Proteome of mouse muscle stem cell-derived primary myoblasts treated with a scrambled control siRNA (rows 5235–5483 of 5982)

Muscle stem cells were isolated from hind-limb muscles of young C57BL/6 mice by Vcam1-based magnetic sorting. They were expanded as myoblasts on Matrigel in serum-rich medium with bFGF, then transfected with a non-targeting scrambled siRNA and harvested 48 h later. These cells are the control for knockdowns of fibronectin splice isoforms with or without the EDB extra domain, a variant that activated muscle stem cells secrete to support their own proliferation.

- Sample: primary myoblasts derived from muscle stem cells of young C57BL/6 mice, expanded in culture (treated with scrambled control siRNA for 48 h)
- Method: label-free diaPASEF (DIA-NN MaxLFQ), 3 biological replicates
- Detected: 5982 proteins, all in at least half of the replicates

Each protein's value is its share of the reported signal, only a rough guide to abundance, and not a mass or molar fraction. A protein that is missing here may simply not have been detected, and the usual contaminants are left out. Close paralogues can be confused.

| Gene | Accession | Protein name | Abundance (ppm) | Seen in |
| --- | --- | --- | --- | --- |
| Itfg1 | Q99KW9 | T-cell immunomodulatory protein | 13 | 3/3 |
| Gng2 | P63213 | Guanine nucleotide-binding protein G(I)/G(S)/G(O) subunit gamma-2 | 13 | 3/3 |
| Ep300 | B2RWS6 | Histone acetyltransferase p300 | 13 | 3/3 |
| Ttc9 | Q3V038 | Tetratricopeptide repeat protein 9A | 13 | 3/3 |
| Reps1 | O54916 | RalBP1-associated Eps domain-containing protein 1 | 13 | 3/3 |
| Foxred1 | Q3TQB2 | FAD-dependent oxidoreductase domain-containing protein 1 | 13 | 3/3 |
| Prg4 | E0CZ58 | Proteoglycan 4 (megakaryocyte stimulating factor, articular superficial zone protein) | 13 | 3/3 |
| Smpdl3b | P58242 | Acid sphingomyelinase-like phosphodiesterase 3b | 13 | 3/3 |
| Specc1 | Q5SXY1 | Cytospin-B | 13 | 3/3 |
| Atad2b | E9Q166 | ATPase family, AAA domain containing 2B | 13 | 3/3 |
| Ankib1 | Q6ZPS6 | Ankyrin repeat and IBR domain-containing protein 1 | 13 | 3/3 |
| Nsmaf | O35242 | Protein FAN | 13 | 3/3 |
| Fam53c | Q8BXQ8 | Protein FAM53C | 13 | 3/3 |
| Atg12 | Q9CQY1 | Ubiquitin-like protein ATG12 | 13 | 3/3 |
| Unc119 | Q9Z2R6 | Protein unc-119 homolog A | 13 | 3/3 |
| Pcnt | P48725 | Pericentrin | 13 | 3/3 |
| Polr3e | Q9CZT4 | DNA-directed RNA polymerase III subunit RPC5 | 13 | 3/3 |
| Akap11 | E9Q777 | A kinase anchor protein 11 | 13 | 3/3 |
| Uaca | Q8CGB3 | Uveal autoantigen with coiled-coil domains and ankyrin repeats | 13 | 3/3 |
| Gga3 | Q8BMI3 | ADP-ribosylation factor-binding protein GGA3 | 13 | 3/3 |
| Golga4 | Q91VW5 | Golgin subfamily A member 4 | 13 | 3/3 |
| Dhrsx | Q8VBZ0 | Polyprenol dehydrogenase | 13 | 3/3 |
| Zbed3 | Q9D0L1 | Zinc finger BED domain-containing protein 3 | 13 | 3/3 |
| Fam193a | M0QWZ1 | Family with sequence homology 193, member A | 13 | 3/3 |
| Mtif3 | Q9CZD5 | Translation initiation factor IF-3, mitochondrial | 13 | 3/3 |
| Mtss1 | Q8R1S4 | Protein MTSS 1 | 13 | 3/3 |
| Cdan1 | Q8CC12 | Codanin-1 | 13 | 3/3 |
| Fam118b | Q8C569 | Protein FAM118B | 13 | 3/3 |
| Il1rn | P25085 | Interleukin-1 receptor antagonist protein | 13 | 3/3 |
| Actr8 | Q8R2S9 | Actin-related protein 8 | 13 | 3/3 |
| Slc39a7 | Q31125 | Zinc transporter SLC39A7 | 13 | 3/3 |
| Edrf1 | Q6GQV7 | Erythroid differentiation-related factor 1 | 13 | 3/3 |
| Amd2/Amd1 | D3Z6H8 | S-adenosylmethionine decarboxylase proenzyme 2 | 13 | 3/3 |
| Trim26 | Q99PN3 | Tripartite motif-containing protein 26 | 13 | 3/3 |
| Msln | Q61468 | Mesothelin | 13 | 3/3 |
| Septin6 | Q9R1T4 | Septin-6 | 13 | 3/3 |
| Camlg | P49070 | Guided entry of tail-anchored proteins factor CAMLG | 13 | 3/3 |
| Smurf2 | A2A5Z6 | E3 ubiquitin-protein ligase SMURF2 | 13 | 3/3 |
| Dgkz | A2AHK0 | Diacylglycerol kinase | 13 | 3/3 |
| Q5EBG8 | Q5EBG8 | Uncharacterized protein C1orf50 homolog | 13 | 3/3 |
| Coq8b | Q566J8 | Atypical kinase COQ8B, mitochondrial | 13 | 3/3 |
| Lrp4 | Q8VI56 | Low-density lipoprotein receptor-related protein 4 | 13 | 3/3 |
| Scrn3 | Q3TMH2 | Secernin-3 | 13 | 3/3 |
| Cwf19l2 | Q8BG79 | CWF19-like protein 2 | 13 | 3/3 |
| Kbtbd4 | Q8R179 | Kelch repeat and BTB domain-containing protein 4 | 13 | 2/3 |
| Znhit2 | Q9QY66 | Zinc finger HIT domain-containing protein 2 | 13 | 3/3 |
| Gtpbp3 | Q923K4 | 5-taurinomethyluridine-[tRNA] synthase subunit GTPB3, mitochondrial | 13 | 3/3 |
| Galnt17 | Q7TT15 | Polypeptide N-acetylgalactosaminyltransferase 17 | 13 | 3/3 |
| Rabl2 | E9Q9D5 | Rab-like protein 2A | 13 | 3/3 |
| Ccdc127 | Q3TC33 | Coiled-coil domain-containing protein 127 | 13 | 3/3 |
| Ttf2 | Q5NC05 | Transcription termination factor 2 | 13 | 3/3 |
| Rab3ip | Q68EF0 | Rab-3A-interacting protein | 13 | 2/3 |
| Tmem237 | Q3V0J1 | Transmembrane protein 237 | 13 | 3/3 |
| Stk4 | Q9JI11 | Serine/threonine-protein kinase 4 | 13 | 3/3 |
| Fyco1 | Q8VDC1 | FYVE and coiled-coil domain-containing protein 1 | 13 | 3/3 |
| Natd1 | Q9DBW3 | Protein NATD1 | 13 | 3/3 |
| Serpinb8 | O08800 | Serpin B8 | 12 | 3/3 |
| Melk | Q61846 | Maternal embryonic leucine zipper kinase | 12 | 3/3 |
| Sema7a | Q9QUR8 | Semaphorin-7A | 12 | 3/3 |
| Cnrip1 | Q5M8N0 | CB1 cannabinoid receptor-interacting protein 1 | 12 | 3/3 |
| Dhps | Q3TXU5 | Deoxyhypusine synthase | 12 | 3/3 |
| Ipo13 | Q8K0C1 | Importin-13 | 12 | 3/3 |
| Dnajc5 | P60904 | DnaJ homolog subfamily C member 5 | 12 | 3/3 |
| Nsun6 | Q7TS68 | tRNA (cytosine(72)-C(5))-methyltransferase NSUN6 | 12 | 3/3 |
| Adck1 | Q9D0L4 | AarF domain-containing protein kinase 1 | 12 | 3/3 |
| Ccn2 | P29268 | CCN family member 2 | 12 | 3/3 |
| Ndufa11 | Q9D8B4 | NADH dehydrogenase [ubiquinone] 1 alpha subcomplex subunit 11 | 12 | 3/3 |
| Midn | Q3TPJ7 | Midnolin | 12 | 3/3 |
| Ebag9 | Q9D0V7 | Receptor-binding cancer antigen expressed on SiSo cells | 12 | 3/3 |
| Chpf | Q6IQX7 | Chondroitin sulfate synthase 2 | 12 | 3/3 |
| Slc30a9 | Q5IRJ6 | Proton-coupled zinc antiporter SLC30A9, mitochondrial | 12 | 3/3 |
| Nprl3 | Q8VIJ8 | GATOR1 complex protein NPRL3 | 12 | 3/3 |
| Cpe | Q00493 | Carboxypeptidase E | 12 | 3/3 |
| Cuedc2 | Q9CXX9 | CUE domain-containing protein 2 | 12 | 3/3 |
| Ap3m2 | Q8R2R9 | AP-3 complex subunit mu-2 | 12 | 3/3 |
| Kif18b | Q6PFD6 | Kinesin-like protein KIF18B | 12 | 3/3 |
| Arl4c | P61208 | ADP-ribosylation factor-like protein 4C | 12 | 3/3 |
| Lacc1 | Q8BZT9 | Purine nucleoside phosphorylase LACC1 | 12 | 3/3 |
| Tram1 | Q91V04 | Translocating chain-associated membrane protein 1 | 12 | 3/3 |
| Inpp5b | Q8K337 | Type II inositol 1,4,5-trisphosphate 5-phosphatase | 12 | 2/3 |
| Phf10 | Q9D8M7 | PHD finger protein 10 | 12 | 3/3 |
| Chpf2 | Q3UU43 | Hexosyltransferase | 12 | 3/3 |
| Snx15 | Q91WE1 | Sorting nexin-15 | 12 | 3/3 |
| Ablim3 | Q69ZX8 | Actin-binding LIM protein 3 | 12 | 3/3 |
| Npnt | Q91V88 | Nephronectin | 12 | 3/3 |
| Slc11a2 | P49282 | Natural resistance-associated macrophage protein 2 | 12 | 3/3 |
| Gtf2h3 | Q8VD76 | General transcription factor IIH subunit 3 | 12 | 3/3 |
| Rufy2 | Q8R4C2 | RUN and FYVE domain-containing protein 2 | 12 | 2/3 |
| Aplf | Q9D842 | Aprataxin and PNK-like factor | 12 | 3/3 |
| Lig4 | Q8BTF7 | DNA ligase 4 | 12 | 3/3 |
| Enpp2 | Q9R1E6 | Autotaxin | 12 | 3/3 |
| Ggact | Q923B0 | Gamma-glutamylaminecyclotransferase | 12 | 3/3 |
| Hikeshi | Q9DD02 | Protein Hikeshi | 12 | 3/3 |
| Ciao2a | Q9DCL2 | Cytosolic iron-sulfur assembly component 2A | 12 | 3/3 |
| Nhsl1 | Q8CAF4 | NHS-like protein 1 | 12 | 3/3 |
| Cenpe | E9QKK1 | Centromere protein E | 12 | 3/3 |
| Lrrc57 | Q9D1G5 | Leucine-rich repeat-containing protein 57 | 12 | 3/3 |
| Appbp2 | Q9DAX9 | Amyloid protein-binding protein 2 | 12 | 3/3 |
| Znf106 | O88466 | Zinc finger protein 106 | 12 | 3/3 |
| Rcor3 | A0A0A6YWP7 | REST corepressor 3 | 12 | 3/3 |
| Nr3c1 | P06537 | Glucocorticoid receptor | 12 | 3/3 |
| Mtmr3 | Q8K296 | Phosphatidylinositol-3,5-bisphosphate 3-phosphatase MTMR3 | 12 | 3/3 |
| Col6a3 | A0A087WS16 | Collagen, type VI, alpha 3 | 12 | 3/3 |
| Gramd4 | Q8CB44 | GRAM domain-containing protein 4 | 12 | 3/3 |
| Fbn1 | Q61554 | Fibrillin-1 | 12 | 3/3 |
| Ralgapa1 | A0A2I3BRX9 | Ral GTPase activating protein, alpha subunit 1 | 12 | 3/3 |
| Ptcd1 | Q8C2E4 | Pentatricopeptide repeat-containing protein 1, mitochondrial | 12 | 3/3 |
| P33monox | Q9DBN4 | Putative monooxygenase p33MONOX | 12 | 3/3 |
| Sipa1l1 | Q8C0T5 | Signal-induced proliferation-associated 1-like protein 1 | 12 | 3/3 |
| Tdrd3 | Q91W18 | Tudor domain-containing protein 3 | 12 | 3/3 |
| Pdf | S4R2K0 | Peptide deformylase, mitochondrial | 12 | 3/3 |
| Znhit3 | Q9CQK1 | Zinc finger HIT domain-containing protein 3 | 12 | 3/3 |
| Pik3c2b | E9QAN8 | Phosphatidylinositol-4-phosphate 3-kinase catalytic subunit type 2 beta | 12 | 3/3 |
| Rapgef2 | Q8CHG7 | Rap guanine nucleotide exchange factor 2 | 12 | 3/3 |
| Alkbh8 | Q80Y20 | tRNA (carboxymethyluridine(34)-5-O)-methyltransferase ALKBH8 | 12 | 3/3 |
| Sidt2 | Q8CIF6 | SID1 transmembrane family member 2 | 12 | 3/3 |
| Habp4 | Q9JKS5 | Intracellular hyaluronan-binding protein 4 | 12 | 3/3 |
| Hsf1 | P38532 | Heat shock factor protein 1 | 12 | 3/3 |
| Usp1 | Q8BJQ2 | Ubiquitin carboxyl-terminal hydrolase 1 | 12 | 3/3 |
| Znf143 | O70230 | Zinc finger protein 143 | 12 | 3/3 |
| Alpk2 | Q91ZB0 | Alpha-protein kinase 2 | 12 | 3/3 |
| Usp38 | Q8BW70 | Ubiquitin carboxyl-terminal hydrolase 38 | 12 | 3/3 |
| Tmppe | D3Z286 | Transmembrane protein with metallophosphoesterase domain | 12 | 3/3 |
| Slc8a1 | P70414 | Sodium/calcium exchanger 1 | 12 | 3/3 |
| Slc27a1 | Q60714 | Long-chain fatty acid transport protein 1 | 12 | 3/3 |
| Abhd6 | Q8R2Y0 | Monoacylglycerol lipase ABHD6 | 12 | 3/3 |
| Cdh6 | P97326 | Cadherin-6 | 12 | 3/3 |
| Fem1b | Q9Z2G0 | Protein fem-1 homolog B | 12 | 3/3 |
| Fam222b | Q6P539 | Protein FAM222B | 12 | 3/3 |
| Gan | Q8CA72 | Gigaxonin | 12 | 3/3 |
| Asf1b | Q9DAP7 | Histone chaperone ASF1B | 12 | 2/3 |
| Slc25a20 | Q9Z2Z6 | Mitochondrial carnitine/acylcarnitine carrier protein | 12 | 3/3 |
| Rusf1 | A0A0R4J0B5 | RUS family member 1 | 12 | 3/3 |
| Tmem106b | Q80X71 | Transmembrane protein 106B | 12 | 3/3 |
| Tle5 | P63002 | TLE family member 5 | 12 | 3/3 |
| Dennd6a | Q8BH65 | Protein DENND6A | 12 | 3/3 |
| Pex39 | Q9D727 | Peroxisomal biogenesis factor 39 | 12 | 3/3 |
| Stag1 | Q9D3E6 | Cohesin subunit SA-1 | 11 | 3/3 |
| Ciz1 | A2AN61 | CDKN1A interacting zinc finger protein 1 | 11 | 3/3 |
| Crtc3 | Q91X84 | CREB-regulated transcription coactivator 3 | 11 | 3/3 |
| Appl2 | Q8K3G9 | DCC-interacting protein 13-beta | 11 | 2/3 |
| Zc3h7a | E9PWW6 | Zinc finger CCCH type containing 7 A | 11 | 3/3 |
| Ndel1 | Q9ERR1 | Nuclear distribution protein nudE-like 1 | 11 | 3/3 |
| Mff | Q6PCP5 | Mitochondrial fission factor | 11 | 3/3 |
| Erbb2 | P70424 | Receptor tyrosine-protein kinase erbB-2 | 11 | 3/3 |
| Cluap1 | Q8R3P7 | Clusterin-associated protein 1 | 11 | 3/3 |
| Chd1l | Q9CXF7 | Chromodomain-helicase-DNA-binding protein 1-like | 11 | 3/3 |
| Met | P16056 | Hepatocyte growth factor receptor | 11 | 3/3 |
| Mast4 | Q811L6 | Microtubule-associated serine/threonine-protein kinase 4 | 11 | 3/3 |
| Daxx | O35613 | Death domain-associated protein 6 | 11 | 3/3 |
| Zfx | P17012 | Zinc finger X-chromosomal protein | 11 | 3/3 |
| Tango6 | Q8C3S2 | Transport and Golgi organization protein 6 homolog | 11 | 3/3 |
| Trim35 | Q8C006 | E3 ubiquitin-protein ligase TRIM35 | 11 | 3/3 |
| Twnk | Q8CIW5 | Twinkle mtDNA helicase | 11 | 3/3 |
| Telo2 | Q9DC40 | Telomere length regulation protein TEL2 homolog | 11 | 3/3 |
| Rgl2 | Q61193 | Ral guanine nucleotide dissociation stimulator-like 2 | 11 | 3/3 |
| Ip6k1 | Q6PD10 | Inositol hexakisphosphate kinase 1 | 11 | 3/3 |
| Phlda3 | Q9WV95 | Pleckstrin homology-like domain family A member 3 | 11 | 3/3 |
| Taf12 | Q8VE65 | Transcription initiation factor TFIID subunit 12 | 11 | 3/3 |
| Tyw5 | A2RSX7 | tRNA wybutosine-synthesizing protein 5 | 11 | 3/3 |
| Diaph3 | Q9Z207 | Protein diaphanous homolog 3 | 11 | 3/3 |
| Hps5 | P59438 | BLOC-2 complex member HPS5 | 11 | 3/3 |
| Fchsd1 | Q6PFY1 | F-BAR and double SH3 domains protein 1 | 11 | 3/3 |
| Ap5s1 | Q9D742 | AP-5 complex subunit sigma-1 | 11 | 3/3 |
| Wrap53 | Q8VC51 | Telomerase Cajal body protein 1 | 11 | 3/3 |
| Id1 | P20067 | DNA-binding protein inhibitor ID-1 | 11 | 3/3 |
| Trabd | Q99JY4 | TraB domain-containing protein | 11 | 3/3 |
| Mtcl3 | Q6NZL0 | Microtubule cross-linking factor 3 | 11 | 3/3 |
| Sgsh | Q9EQ08 | Heparan N-sulfatase | 11 | 3/3 |
| Slc35e1 | Q8CD26 | Solute carrier family 35 member E1 | 11 | 3/3 |
| Wdr19 | Q3UGF1 | WD repeat-containing protein 19 | 11 | 3/3 |
| Carmil1 | Q6EDY6 | F-actin-uncapping protein LRRC16A | 11 | 3/3 |
| F8a1 | Q00558 | 40-kDa huntingtin-associated protein | 11 | 3/3 |
| Ptov1 | Q91VU8 | Prostate tumor-overexpressed gene 1 protein homolog | 11 | 3/3 |
| Ulk1 | O70405 | Serine/threonine-protein kinase ULK1 | 11 | 2/3 |
| Notch3 | Q61982 | Neurogenic locus notch homolog protein 3 | 11 | 3/3 |
| Sypl1 | O09117 | Synaptophysin-like protein 1 | 11 | 2/3 |
| Eppk1 | Q8R0W0 | Epiplakin | 11 | 3/3 |
| Ogfod3 | Q9D136 | 2-oxoglutarate and iron-dependent oxygenase domain-containing protein 3 | 11 | 3/3 |
| Mad2l1bp | Q9DCX1 | MAD2L1-binding protein | 11 | 3/3 |
| Gxylt1 | Q3UHH8 | Glucoside xylosyltransferase 1 | 11 | 3/3 |
| Gmip | Q6PGG2 | GEM-interacting protein | 11 | 3/3 |
| Zfc3h1 | B2RT41 | Zinc finger, C3H1-type containing | 11 | 3/3 |
| Phf3 | B2RQG2 | PHD finger protein 3 | 11 | 3/3 |
| Plcb4 | Q91UZ1 | 1-phosphatidylinositol 4,5-bisphosphate phosphodiesterase | 11 | 3/3 |
| Pmm1 | O35621 | Phosphomannomutase 1 | 11 | 3/3 |
| Abcb6 | Q9DC29 | ATP-binding cassette sub-family B member 6 | 11 | 3/3 |
| Tmem245 | B1AZA5 | Transmembrane protein 245 | 11 | 3/3 |
| Gas2l1 | Q8JZP9 | GAS2-like protein 1 | 11 | 3/3 |
| H2-K1/H2-D1 | P04223 | H-2 class I histocompatibility antigen, K-K alpha chain | 11 | 3/3 |
| Hspa12b | Q9CZJ2 | Heat shock 70 kDa protein 12B | 11 | 3/3 |
| Ggnbp2 | Q5SV77 | Gametogenetin-binding protein 2 | 11 | 3/3 |
| Dmac2 | Q9D7K5 | Distal membrane-arm assembly complex protein 2 | 11 | 3/3 |
| St6galnac4 | Q9R2B6 | Alpha-N-acetyl-neuraminyl-2,3-beta-galactosyl-1,3-N-acetyl-galactosaminide alpha-2,6-sialyltransferase | 11 | 3/3 |
| Smug1 | Q6P5C5 | Single-strand selective monofunctional uracil DNA glycosylase | 11 | 3/3 |
| Nr2c1 | Q505F1 | Nuclear receptor subfamily 2 group C member 1 | 11 | 3/3 |
| Stard13 | Q923Q2 | StAR-related lipid transfer protein 13 | 11 | 3/3 |
| Rbfa | Q6P3B9 | Putative ribosome-binding factor A, mitochondrial | 11 | 3/3 |
| Acad10 | Q8K370 | Acyl-CoA dehydrogenase family member 10 | 11 | 3/3 |
| Znf768 | Q8R0T2 | Zinc finger protein 768 | 11 | 3/3 |
| Chm | Q9QXG2 | Rab proteins geranylgeranyltransferase component A 1 | 11 | 3/3 |
| Znf48 | Q3US17 | Zinc finger protein 48 | 11 | 3/3 |
| Arhgdib | Q61599 | Rho GDP-dissociation inhibitor 2 | 11 | 2/3 |
| Fbxo11 | Q7TPD1 | F-box only protein 11 | 11 | 3/3 |
| Emsy | Q8BMB0 | BRCA2-interacting transcriptional repressor EMSY | 11 | 3/3 |
| Itpr1 | P11881 | Inositol 1,4,5-trisphosphate-gated calcium channel ITPR1 | 11 | 3/3 |
| Dtd1 | Q9DD18 | D-aminoacyl-tRNA deacylase 1 | 11 | 3/3 |
| Mrm3 | Q5ND52 | rRNA methyltransferase 3, mitochondrial | 11 | 3/3 |
| Gatad1 | Q920S3 | GATA zinc finger domain-containing protein 1 | 11 | 3/3 |
| Cytl1 | A1E5L0 | Cytokine-like 1 | 11 | 3/3 |
| Ess2 | O70279 | Splicing factor ESS-2 homolog | 11 | 3/3 |
| Pdrg1 | P59048 | p53 and DNA damage-regulated protein 1 | 11 | 3/3 |
| Trub1 | Q8C0D0 | Pseudouridylate synthase TRUB1 | 11 | 3/3 |
| Usp45 | Q8K387 | Ubiquitin carboxyl-terminal hydrolase 45 | 11 | 3/3 |
| Fv1 | P70213 | Friend virus susceptibility protein 1 | 11 | 3/3 |
| E0CYV9 | E0CYV9 | Uncharacterized protein C4orf54 homolog | 11 | 3/3 |
| Chml | Q9QZD5 | Rab proteins geranylgeranyltransferase component A 2 | 11 | 3/3 |
| Dock11 | A2AF47 | Dedicator of cytokinesis protein 11 | 11 | 3/3 |
| Lats1 | Q8BYR2 | Serine/threonine-protein kinase LATS1 | 11 | 3/3 |
| Card6 | E9PWH2 | Caspase recruitment domain family, member 6 | 11 | 3/3 |
| Fam120b | Q6RI63 | Constitutive coactivator of peroxisome proliferator-activated receptor gamma | 11 | 3/3 |
| Haus7 | Q8BKT8 | HAUS augmin-like complex subunit 7 | 11 | 3/3 |
| Mterf4 | Q8BVN4 | Transcription termination factor 4, mitochondrial | 11 | 3/3 |
| Fra10ac1 | Q8BP78 | Protein FRA10AC1 homolog | 11 | 3/3 |
| Pals1 | Q9JLB2 | Protein PALS1 | 11 | 3/3 |
| Taf5l | Q91WQ5 | TAF5-like RNA polymerase II p300/CBP-associated factor-associated factor 65 kDa subunit 5L | 11 | 3/3 |
| Stoml1 | Q8CI66 | Stomatin-like protein 1 | 11 | 3/3 |
| Vps37a | Q8CHS8 | Vacuolar protein sorting-associated protein 37A | 11 | 3/3 |
| Tmem109 | Q3UBX0 | Voltage-gated monoatomic cation channel TMEM109 | 11 | 3/3 |
| Yju2 | Q9D6J3 | Splicing factor YJU2 | 11 | 3/3 |
| Wdr20 | Q3UWE6 | WD repeat domain 20 | 11 | 3/3 |
| Ciao3 | Q7TMW6 | Cytosolic iron-sulfur assembly component 3 | 11 | 3/3 |
| Polrmt | Q8BKF1 | DNA-directed RNA polymerase, mitochondrial | 11 | 3/3 |
| Znf385a | Q8VD12 | Zinc finger protein 385A | 11 | 3/3 |
| Mroh1 | E0CZ22 | Maestro heat-like repeat-containing protein family member 1 | 11 | 3/3 |
| Patj | Q63ZW7 | InaD-like protein | 11 | 3/3 |
| Gatb | Q99JT1 | Glutamyl-tRNA(Gln) amidotransferase subunit B, mitochondrial | 11 | 3/3 |
| Isy1 | Q69ZQ2 | Pre-mRNA-splicing factor ISY1 homolog | 11 | 2/3 |
| Mon1b | Q8BMQ8 | Vacuolar fusion protein MON1 homolog B | 11 | 3/3 |
| Spice1 | Q8C804 | Spindle and centriole-associated protein 1 | 11 | 3/3 |
| Rmdn3 | Q3UJU9 | Regulator of microtubule dynamics protein 3 | 11 | 3/3 |
| Adat1 | Q9JHI2 | tRNA-specific adenosine deaminase 1 | 11 | 3/3 |
| Setd2 | E9Q5F9 | Histone-lysine N-methyltransferase SETD2 | 11 | 3/3 |
| Heca | Q3V1N5 | Hdc homolog, cell cycle regulator | 11 | 3/3 |
| Trub2 | Q91WG3 | Pseudouridylate synthase TRUB2, mitochondrial | 11 | 3/3 |
| Spag5 | Q7TME2 | Sperm-associated antigen 5 | 11 | 3/3 |
| Fam20c | Q5MJS3 | Extracellular serine/threonine protein kinase FAM20C | 11 | 3/3 |
| Dstyk | Q6XUX1 | Dual serine/threonine and tyrosine protein kinase | 11 | 3/3 |
| Ift74 | Q8BKE9 | Intraflagellar transport protein 74 homolog | 10 | 2/3 |